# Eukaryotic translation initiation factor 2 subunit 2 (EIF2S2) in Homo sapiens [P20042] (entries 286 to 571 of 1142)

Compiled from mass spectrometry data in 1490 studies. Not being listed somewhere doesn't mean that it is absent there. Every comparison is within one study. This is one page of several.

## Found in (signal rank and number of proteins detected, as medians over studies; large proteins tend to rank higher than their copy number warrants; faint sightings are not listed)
• CD8+ CAR-T cells | #710 of 6400 (1 study)
• BJ-5ta cells | #720 of 6400 (1 study)
• NT2-D1 cells | #620 of 4800 (1 study)
• NCI-H1650 cells | #520 of 3300 (1 study)
• KYSE-270 cells | #820 of 8300 (1 study)
• HEL cells | #670 of 5500 (1 study)
• LS174T cells | #620 of 4700 (2 studies, 370 to 870)
• SUIT-2 cells | #430 of 2300 (2 studies, 390 to 480)
• hepatic stellate cells | #720 of 6400 (1 study)
• blood serum | #330 of 1300 (1 study)
• HEK293 cells | #670 of 5400 (53 studies, middle half 520 to 910)
• AML cells | #690 of 5800 (4 studies, 630 to 1600)
• induced pluripotent stem cells | #760 of 7000 (20 studies, middle half 640 to 1000)
• AGS cells | #660 of 5300 (3 studies, 560 to 690)
• A549 cells (Homo sapiens with Severe acute respiratory syndrome coronavirus 2) | #580 of 4100 (4 studies, 450 to 720)
• cervical squamous cell carcinoma cells | #730 of 6300 (1 study)
• colon cancer cells | #720 of 6100 (1 study)
• PLB-985 cells | #700 of 5900 (1 study)
• endothelial colony forming cells | #840 of 8300 (1 study)
• endothelial cells | #600 of 4300 (1 study)
• HGEK-16 gingival keratinocytes | #510 of 3100 (1 study)
• SKOV3-IP1 cells | #740 of 6300 (1 study)
• LP-1 cells | #840 of 8100 (1 study)
• MV4-11 cells | #740 of 6300 (6 studies, 250 to 1500)
• breast cell lines | #450 of 2300 (1 study)
• iPSC-derived retinal pigment epithelium | #810 of 7600 (1 study)
• 293T cells | #690 of 5400 (2 studies, 680 to 690)
• THP-1 macrophages (Homo sapiens with Vaccinia virus) | #800 of 7200 (1 study)
• MRC-5 cells | #560 of 3500 (3 studies, 490 to 710)
• PANC-1 and stellate cell co-culture | #440 of 2200 (1 study)
• HUVEC-CS cells | #730 of 5900 (1 study)
• PL45 cells | #470 of 2500 (1 study)
• TT cells | #850 of 8100 (1 study)
• SW620 cells | #670 of 5000 (6 studies, 260 to 1100)
• HEK293T cells | #680 of 5100 (48 studies, middle half 510 to 930)
• ECRF24 cells | #550 of 3300 (1 study)
• H460 cells | #660 of 4800 (2 studies, 640 to 680)
• A2780 cells | #750 of 6100 (4 studies, 290 to 820)
• SK-N-BE(2) cells (Homo sapiens with Human alphaherpesvirus 3) | #720 of 5600 (1 study)
• CFPAC-1 cells | #450 of 2200 (2 studies, 430 to 470)
• NIH:OVCAR-3 cells | #680 of 4900 (1 study)
• OMM2.3 cells | #550 of 3300 (1 study)
• dental pulp stem cells | #640 of 4400 (1 study)
• epidermis | #460 of 2300 (3 studies, 420 to 1200)
• RD cells | #850 of 7700 (2 studies, 690 to 1000)
• mesangial cells | #800 of 6800 (1 study)
• intermediate monocytes | #620 of 4100 (1 study)
• HCCLM3 cells | #750 of 5800 (1 study)
• iPSC-derived cardiac cells | #810 of 6800 (1 study)
• metastatic pancreatic ductal adenocarcinoma tumor | #820 of 7000 (1 study)
• AsPC-1 cells | #620 of 4000 (3 studies, 540 to 840)
• Hs 766T cells | #480 of 2400 (2 studies, 460 to 500)
• cancer cell lines | #820 of 6900 (2 studies, 83 to 1600)
• HCC1937 cells | #630 of 4100 (1 study)
• DKFZ-BT40 cells | #740 of 5600 (1 study)
• NB1 cells | #900 of 8300 (2 studies, 500 to 1300)
• HL-60 cells | #670 of 4600 (6 studies, 330 to 930)
• OKF6/TERT1 cells | #640 of 4100 (1 study)
• OVCAR-3 cells | #850 of 7300 (3 studies, 460 to 1500)
• iPSC-derived astrocytes (Homo sapiens with JC polyomavirus) | #860 of 7600 (1 study)
• ovarian carcinoma | #660 of 4400 (1 study)
• HPB-ALL cells | #570 of 3200 (1 study)
• A549 cells (Homo sapiens with Influenza B virus) | #730 of 5300 (1 study)
• SeAx cells | #590 of 3500 (1 study)
• MEG-01 cells | #860 of 7300 (2 studies, 700 to 1000)
• HT-29 cells | #850 of 7100 (6 studies, 340 to 1100)
• pancreatic cancer cell lines | #590 of 3500 (1 study)
• HLE-B3 cells | #680 of 4600 (1 study)
• K029A cells | #820 of 6600 (1 study)
• OCI cells | #540 of 2900 (1 study)
• SK-MEL-239 cells | #700 of 4700 (1 study)
• MCF10A cells | #680 of 4500 (10 studies, middle half 540 to 700)
• SK-N-BE(2)-C cells | #700 of 4700 (1 study)
• U251 cells | #750 of 5400 (3 studies, 700 to 940)
• THP-1 cells (Homo sapiens with Mycobacterium marinum) | #560 of 3100 (1 study)
• mesenchymal stem cells | #710 of 4800 (4 studies, 240 to 870)
• HepAD38 cells | #680 of 4400 (1 study)
• LNCaP-abl cells | #440 of 1900 (1 study)
• iPSC-derived neurons | #850 of 6800 (6 studies, 410 to 1400)
• BeWo b30 cells | #650 of 4000 (1 study)
• HSC-6 cells | #590 of 3200 (1 study)
• P12-ICHIKAWA cells | #600 of 3300 (1 study)
• SH-SY5Y cells | #880 of 7100 (15 studies, middle half 540 to 1200)
• mature monocyte-derived dendritic cells | #640 of 3800 (1 study)
• CHME3 cells | #640 of 3800 (1 study)
• LM3 cells | #760 of 5300 (1 study)
• blood | #610 of 3400 (1 study)
• H4 cells | #750 of 5100 (1 study)
• SW1463 cells | #970 of 8600 (1 study)
• OVCAR-8 cells | #810 of 6000 (3 studies, 310 to 910)
• RCC4 cells | #840 of 6300 (1 study)
• HGEK-16 gingival keratinocytes (Homo sapiens with Aggregatibacter actinomycetemcomitans) | #610 of 3300 (1 study)
• U2OS cells | #740 of 5000 (19 studies, middle half 500 to 950)
• MCF7 cells | #680 of 4200 (37 studies, middle half 600 to 820)
• MDA-MB-231-LM2 cells | #790 of 5600 (1 study)
• foreskin fibroblasts | #580 of 3000 (3 studies, 330 to 910)
• brown adipocytes | #590 of 3100 (1 study)
• Huh1 cells | #810 of 5900 (2 studies, 520 to 1100)
• skin organoid epidermis | #900 of 7100 (1 study)
• reticulocytes | #360 of 1200 (1 study)
• MOLT-16 cells | #620 of 3400 (1 study)
• myoblasts (Homo sapiens with Zika virus) | #610 of 3300 (1 study)
• ABC-1 cells | #620 of 3300 (1 study)
• PNT1A cells | #780 of 5300 (1 study)
• bone marrow mesenchymal stromal cells | #750 of 4800 (2 studies, 640 to 860)
• LS1034 cells | #960 of 7900 (1 study)
• dermal microvascular endothelial cells | #880 of 6700 (2 studies, 850 to 920)
• OE33 cells | #730 of 4600 (2 studies, 580 to 880)
• OVSAHO cells | #760 of 5000 (1 study)
• Capan-2 cells | #540 of 2400 (3 studies, 460 to 610)
• LPS141 cells | #890 of 6600 (1 study)
• H9 embryonic stem cells | #740 of 4600 (1 study)
• tumor | #870 of 6200 (1 study)
• T24 cells | #730 of 4400 (4 studies, 390 to 1000)
• oral squamous cell carcinoma | #740 of 4600 (1 study)
• CD4+ T cells | #790 of 5200 (4 studies, 780 to 930)
• Ishikawa cells | #810 of 5400 (2 studies, 640 to 970)
• PEER cells | #640 of 3400 (1 study)
• monocyte-derived mature dendritic cells (Homo sapiens with Human alphaherpesvirus 1) | #690 of 3900 (1 study)
• KGN cells | #700 of 4100 (3 studies, 540 to 710)
• ovarian tumor | #940 of 7300 (3 studies, 920 to 960)
• MelJuSo cells | #780 of 5000 (2 studies, 550 to 1000)
• iPSC-derived endothelial cells | #910 of 6700 (1 study)
• podocytes | #570 of 2700 (2 studies, 250 to 900)
• A549-ACE2 cells (Homo sapiens with Severe acute respiratory syndrome-related coronavirus) | #840 of 5700 (1 study)
• RPE1 cells | #610 of 3000 (5 studies, 490 to 740)
• ES-2 cells | #770 of 4800 (1 study)
• UMRC-2 cells | #550 of 2400 (1 study)
• pericytes (Homo sapiens with Severe acute respiratory syndrome coronavirus 2) | #900 of 6500 (1 study)
• N/TERT-1 keratinocytes | #930 of 6900 (1 study)
• enteroids | #890 of 6300 (1 study)
• triple-negative breast cancer cells | #540 of 2300 (1 study)
• THP-1 macrophages | #780 of 4800 (9 studies, middle half 560 to 810)
• B-ALL cells | #480 of 1800 (1 study)
• iPSC-derived myoblasts | #850 of 5700 (1 study)
• Caco-2 cells | #760 of 4500 (7 studies, 330 to 890)
• ACHN cells | #660 of 3400 (1 study)
• pericytes (Homo sapiens with Human immunodeficiency virus 1 with Severe acute respiratory syndrome coronavirus 2) | #910 of 6500 (1 study)
• HFE cells | #460 of 1700 (1 study)
• low-density neutrophils | #650 of 3200 (1 study)
• SCC-25 cells | #650 of 3300 (1 study)
• LOUCY cells | #700 of 3600 (1 study)
• Tig120 fibroblasts | #680 of 3500 (1 study)
• pericytes | #930 of 6500 (1 study)
• HPAC cells | #570 of 2400 (3 studies, 500 to 800)
• KARPAS-45 cells | #670 of 3400 (1 study)
• trophectoderm stem cells | #640 of 3000 (1 study)
• SK-N-SH cells (Homo sapiens with West Nile virus) | #660 of 3200 (1 study)
• bronchial epithelial cells (Homo sapiens with Severe acute respiratory syndrome-related coronavirus) | #860 of 5400 (1 study)
• mature monocyte-derived dendritic cells (Homo sapiens with human herpesvirus 1) | #720 of 3800 (1 study)
• glioblastoma cells | #700 of 3600 (7 studies, 580 to 1500)
• bronchial epithelial cells (Homo sapiens with Severe acute respiratory syndrome coronavirus 2) | #860 of 5400 (1 study)
• NCI-H838 cells | #660 of 3100 (1 study)
• osteoblasts | #990 of 7100 (1 study)
• spleen | #670 of 3200 (1 study)
• tumor interstitial fluid | #560 of 2200 (1 study)
• H1792 cells | #640 of 2900 (1 study)
• HFE145 cells | #580 of 2400 (1 study)
• myoblasts | #620 of 2700 (2 studies, 570 to 670)
• pancreatic stellate cells | #610 of 2600 (2 studies, 590 to 640)
• MKN cells | #570 of 2200 (1 study)
• UPMD2 cells | #680 of 3200 (1 study)
• BE(2)-C cells | #890 of 5400 (2 studies, 750 to 1000)
• iPSC-derived astrocytes | #1000 of 6800 (4 studies, 620 to 1300)
• ACH-3P cells | #620 of 2600 (1 study)
• lung tumor | #840 of 4700 (5 studies, 690 to 980)
• pancreas | #730 of 3600 (6 studies, 520 to 1500)
• brain microvascular endothelial cells | #850 of 4900 (5 studies, 520 to 890)
• HCT-15 cells | #940 of 5900 (2 studies, 400 to 1500)
• bone marrow stromal stem cells | #740 of 3700 (1 study)
• LN-18 cells | #580 of 2300 (1 study)
• HSB-2 cells | #710 of 3300 (1 study)
• liver spheroids | #950 of 5900 (1 study)
• Caki-1 cells | #650 of 2800 (2 studies, 610 to 700)
• bone marrow stromal cells | #660 of 2800 (2 studies)
• BT12 cells | #600 of 2400 (1 study)
• iPSC-derived neuronal cells | #1100 of 7600 (1 study)
• Caki-2 cells | #570 of 2100 (2 studies, 560 to 580)
• articular chondrocytes | #790 of 4000 (2 studies, 380 to 1200)
• dermal fibroblasts | #910 of 5300 (10 studies, middle half 600 to 1200)
• activated CD4+ T cells | #730 of 3400 (1 study)
• acute myeloid leukemia cells | #820 of 4300 (1 study)
• C3A cells | #730 of 3400 (1 study)
• NT2 cells | #980 of 6100 (2 studies, 810 to 1100)
• AML blasts | #950 of 5800 (2 studies, 510 to 1400)
• SK-N-SH cells (Homo sapiens with Japanese encephalitis virus) | #710 of 3200 (1 study)
• DAOY cells | #970 of 5900 (2 studies, 750 to 1200)
• retinal pigment epithelium | #1100 of 7100 (1 study)
• differentiated neural progenitor cells | #970 of 5900 (1 study)
• bronchial epithelial cells | #770 of 3700 (3 studies, 440 to 820)
• testis | #960 of 5700 (1 study)
• HMEC-1 cells | #730 of 3300 (1 study)
• ileum | #750 of 3500 (1 study)
• CD4+ CAR-T cells | #900 of 5100 (1 study)
• colorectal tumor | #810 of 4000 (5 studies, 540 to 1700)
• patient-derived tumoroids | #1000 of 6600 (1 study)
• iPS cells | #740 of 3400 (5 studies, 430 to 870)
• pancreatic ductal adenocarcinoma cells | #490 of 1400 (1 study)
• HFF-1 cells (Homo sapiens with Monkeypox virus) | #710 of 3000 (1 study)
• pancreatic stroma | #940 of 5300 (1 study)
• alveolar type 2 epithelial cells | #660 of 2600 (1 study)
• pheochromocytoma cells | #780 of 3600 (1 study)
• stem cell-derived cardiomyocyte aggregates | #820 of 4000 (1 study)
• cerebral organoids | #980 of 5700 (8 studies, middle half 820 to 1100)
• WaGa cells (Homo sapiens with Merkel cell polyomavirus) | #840 of 4200 (1 study)
• blastocyst | #990 of 5800 (1 study)
• lentoid bodies | #1200 of 8700 (1 study)
• VCaP cells | #1000 of 6300 (2 studies, 680 to 1400)
• NCM460 cells | #480 of 1300 (1 study)
• C1R cells | #620 of 2200 (1 study)
• peripheral blood mononuclear cells | #1000 of 5900 (5 studies, 350 to 1300)
• adipose-derived stem cells | #730 of 3100 (1 study)
• jejunal enteroids | #1100 of 6700 (1 study)
• TIG-3 cells | #1100 of 6700 (1 study)
• WM-266-4 cells | #650 of 2500 (1 study)
• chorionic villus | #340 of 680 (1 study)
• induced regulatory T cells | #780 of 3500 (1 study)
• limbal epithelial stem cells | #850 of 4100 (1 study)
• bone marrow mesenchymal progenitor cells | #780 of 3500 (1 study)
• LX-2 cells | #1100 of 7300 (2 studies, 1100 to 1200)
• MKL-1 cells (Homo sapiens with Merkel cell polyomavirus) | #840 of 3900 (1 study)
• HFF-1 cells | #920 of 4700 (4 studies, 660 to 1400)
• granulosa cells | #850 of 4000 (4 studies, 710 to 1000)
• NUGC cells | #640 of 2200 (1 study)
• CD4+CCR6+ T cells | #950 of 5000 (1 study)
• olfactory neuroepithelial cells | #730 of 2900 (1 study)
• mammary xenograft tumor (Homo sapiens with Mus musculus) | #1200 of 8100 (1 study)
• EBC-1 cells | #960 of 5000 (2 studies, 920 to 1000)
• SW48 cells | #790 of 3400 (1 study)
• lymph node perfusate | #520 of 1500 (1 study)
• HFF-1 cells (Homo sapiens with Human betaherpesvirus 5) | #970 of 5100 (1 study)
• SK-N-SH cells | #780 of 3300 (1 study)
• Huh-7 Lunet cells | #710 of 2700 (1 study)
• Huh7 cells (Homo sapiens with MERS coronavirus) | #1100 of 6900 (1 study)
• kidney tubulointerstitium | #1100 of 6800 (1 study)
• H1975 cells | #750 of 3000 (1 study)
• DKFZ-BT66 cells | #1000 of 5700 (1 study)
• CD34+ hematopoietic stem/progenitor cells | #1100 of 7000 (1 study)
• proximal tubular epithelial cells | #1100 of 6400 (1 study)
• LUHMES cells | #950 of 4700 (2 studies, 690 to 1200)
• astrocytes | #880 of 4000 (3 studies, 670 to 1200)
• 2102Ep cells | #790 of 3200 (1 study)
• SNU-387 cells | #1100 of 6300 (2 studies, 640 to 1600)
• HCC827 cells | #940 of 4500 (2 studies, 540 to 1300)
• lung | #870 of 3900 (8 studies, middle half 690 to 1100)
• peripheral blood AML blasts | #1000 of 5500 (1 study)
• colon goblet cells | #1200 of 6800 (1 study)
• CD8+ T cell clones | #750 of 2800 (1 study)
• iPSC-derived microglia | #970 of 4800 (4 studies, 610 to 1100)
• ALL-SIL cells | #810 of 3300 (1 study)
• macrophages | #850 of 3600 (2 studies, 560 to 1100)
• head and neck squamous cell carcinoma tumor | #1400 of 9200 (1 study)
• pancreatic tumor epithelium | #800 of 3200 (1 study)
• NCI-H23 cells | #1000 of 5400 (2 studies, 890 to 1200)
• keratinocytes | #910 of 4100 (6 studies, 420 to 1400)
• inner foreskin | #340 of 580 (1 study)
• synovial fibroblasts | #910 of 4100 (2 studies, 870 to 950)
• cortical organoids | #1000 of 4900 (4 studies, 700 to 1100)
• OV81.2 cells | #1200 of 7200 (1 study)
• VM-Cub-1 cells | #700 of 2400 (1 study)
• CaOV3 cells | #1000 of 5000 (1 study)
• iPSC-derived dopaminergic neurons | #1300 of 8800 (1 study)
• WPMY-1 cells | #790 of 3100 (1 study)
• midbrain organoids | #950 of 4400 (2 studies, 650 to 1200)
• outer foreskin | #350 of 600 (1 study)
• esophagus | #840 of 3400 (5 studies, 390 to 1200)
• astrocytes (Homo sapiens with Severe acute respiratory syndrome coronavirus 2) | #1100 of 5600 (1 study)
• rectal cancer | #910 of 4000 (1 study)
• coronary artery endothelial cells | #910 of 3900 (4 studies, 470 to 1100)
• T-ALL cells | #1000 of 4800 (2 studies, 840 to 1200)
• liver metastasis | #1200 of 7000 (1 study)
• astrocytes (Homo sapiens with Human immunodeficiency virus 1 with Severe acute respiratory syndrome coronavirus 2) | #1100 of 5600 (1 study)
• colorectal cancer organoids | #1000 of 4600 (4 studies, 700 to 1600)
• amniotic fluid cells | #770 of 2700 (1 study)
• intestinal organoids | #510 of 1200 (2 studies, 240 to 780)
• RPTEC/TERT1 cells | #860 of 3300 (2 studies, 780 to 940)
• 92-1 cells | #810 of 2900 (1 study)
• induced hepatocytes | #1100 of 5900 (1 study)
• iPSC-derived cardiomyocytes | #1000 of 4600 (8 studies, middle half 810 to 1100)
• colon organoids | #870 of 3300 (3 studies, 770 to 1400)
• peripheral blood leukemia cells | #1100 of 5600 (3 studies, 1000 to 1300)
• SEM cells | #1400 of 8100 (1 study)
• HSMM-C3 cells | #970 of 4100 (1 study)
• HMy2.C1R cells | #1300 of 7700 (1 study)
• bone marrow mesenchymal stem cells | #960 of 4000 (3 studies, 870 to 2000)
• pancreatic islets | #1000 of 4700 (3 studies, 360 to 1400)